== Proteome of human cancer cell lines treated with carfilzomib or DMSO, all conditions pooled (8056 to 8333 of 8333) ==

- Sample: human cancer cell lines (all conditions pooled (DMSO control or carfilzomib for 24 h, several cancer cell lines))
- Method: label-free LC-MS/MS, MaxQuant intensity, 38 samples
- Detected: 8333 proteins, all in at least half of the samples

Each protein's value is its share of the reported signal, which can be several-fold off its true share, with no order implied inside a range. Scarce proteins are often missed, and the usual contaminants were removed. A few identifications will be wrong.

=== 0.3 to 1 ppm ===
- ABCB9
- ABHD5
- ABITRAM
- ADCY6
- ADIPOR2
- AKT3
- ALOX5AP
- ANKH
- AREL1
- ARHGEF39
- ASTE1
- ATP2A1
- ATXN7
- B3GALT5
- BACE2
- BAHD1
- BBS2
- BLZF1
- BTRC
- C1orf174
- CAMK1
- CCDC14
- CCDC71
- CCDC9B
- CCNE2
- CDKN1C
- CDKN2A
- CEP104
- CERS4
- CHN1
- CLDN12
- CLEC3B
- CLSTN3
- CNOT6
- COL1A1
- COL5A2
- CRTC3
- CRYBB1
- CYP4F22
- CYTIP
- DCAF15
- DEF8
- DEPDC1B
- DYNC2I1
- ELF2
- EPB41L4B
- ERICH1
- FAM110A
- FAM118A
- FAM135A
- FAM87A
- FBXL4
- FBXW7
- FGF2
- FKBPL
- FOXP1
- FURIN
- FUT1
- FYN
- FZD2
- GGNBP2
- GMCL1/GMCL2
- GRAMD1B
- GUCD1
- H2BC13/H2BC1
- HACE1
- HDAC4
- HFE
- HGF
- HOXB4
- HPS1
- IFI27
- IFT140
- ILRUN
- IRF7
- JMJD7/PLA2G4B
- JPH1
- KBTBD6
- KCTD6
- KIAA1191
- KIT
- KLF13
- KLHL36
- KLHL5
- KLK6
- KMT5C
- LMBRD1
- LRIG2
- LRP12
- LRP2
- LTBP2
- LYRM1
- MAF1
- MAGEA9
- MAGEC1
- MAGEH1
- MAGI3
- MAPK7
- MBTD1
- MBTPS2
- MCTP1
- MEIS1/MEIS3/MEIS3P2/…
- METTL25
- METTL25B
- MFHAS1
- MIER3
- MITF
- MLLT6
- MMADHC
- MT2A/MT1X/MT1G
- MVB12B
- MYO10
- MYSM1
- NABP1
- NANP
- NEK4
- NID1
- NRBP2
- NTAQ1
- NXT2
- NYNRIN
- OBI1
- ORAI1
- OVOL2
- PABIR2
- PAQR7
- PCDHB2
- PCGF3
- PFKFB4
- PHLDA3
- PIP5K1C
- PLEKHJ1
- PPP1R16B
- PRADC1
- PRDM15
- PRELID1
- PRKAA2
- PRKAR2B
- PRR14
- PTGIS
- RAB3IL1
- RBM23
- REX1BD
- RHBDD1
- RHOXF2/RHOXF2B
- RNFT1
- RUSC2
- SAP30L
- SDC3
- SDK1
- SEMG2
- SERAC1
- SERPINI1
- SH3GL2
- SLC18B1
- SLC25A30
- SLC26A11
- SLC29A2
- SLC45A4
- SLC9A9
- SP2
- SPICE1
- SPRED2
- SSX2IP
- STK35
- STN1
- STRADA
- SUV39H2
- SYT7
- SYT8
- TAF1B
- TANK
- TBC1D7
- TCF12
- TCF7L2
- TCP11L1
- TENM4
- TFPI
- THBD
- THBS4/COMP
- TICRR
- TM7SF3
- TMCO3
- TMEM184A
- TNS4
- TRIM2
- TRIM58
- TRIM72
- TSPYL4
- TTC39A
- TTC39C
- TYW5
- UGCG
- UPK3B
- VDR
- VGF
- VOPP1
- VPS54
- WASF1
- WWC3
- XDH
- XK
- ZBP1
- ZBTB2
- ZBTB45
- ZFHX3
- ZNF146
- ZNF184
- ZNF195
- ZNF385A
- ZNF556
- ZNF655
- ZNF737
- ZNF770

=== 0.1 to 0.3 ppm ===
- ABCA7
- ABTB2
- ADAM19
- ADAM8
- ANK1
- B3GALNT1
- BMP8B/BMP8A
- BNIP3
- BRIP1
- C1orf21
- CCND1
- CES2
- CSGALNACT1
- ENTPD4
- FAM117B
- FANCL
- GPC6
- GSTM4
- H2AX/H2AC1
- HEMK1
- HPSE
- KATNAL1
- KCNK6
- METTL21A
- MFSD4B
- MIDN
- NATD1
- NXPE3
- PASD1
- PHTF2
- PLPPR2
- POLR3GL
- RAD51D
- RBSN
- RETREG1
- RGPD1/RGPD2
- RPGR
- RRAGD
- SETD5
- SGCE
- SIRPA/SIRPB1
- SLC36A1
- SLC37A2
- SPRYD3
- STK16
- TATDN3
- TCF4
- TNKS
- TRIB3
- TRIM5
- TTLL4
- TXNL4B
- WHR1
- ZNF205
- ZNF219
- ZNF445
- ZNF652
- ZNF696
- ZNF746
- ZSCAN21

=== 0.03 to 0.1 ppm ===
- CHST13
- OGDHL
- RILP
- SASH1